Title: Low-density lipoprotein RecePtor related (lrp-2), Caenorhabditis elegans

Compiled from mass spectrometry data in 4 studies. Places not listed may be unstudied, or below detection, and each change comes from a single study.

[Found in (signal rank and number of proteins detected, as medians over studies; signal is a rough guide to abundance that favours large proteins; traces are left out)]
  whole animal: #2300 of 4700 (2 studies, 2000 to 2600)
  young adult: #3200 of 5400 (1 study)

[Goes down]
  UV-B (60 mJ/cm2, 6 h) vs mock treatment [whole L1 larvae of Caenorhabditis elegans (wild type N2)]: 7.4-fold (n=5)
  UV-B (60 mJ/cm2, 6 h) vs mock treatment [whole L1 larvae of Caenorhabditis elegans lin-52(n771) mutants]: 19-fold (n=5)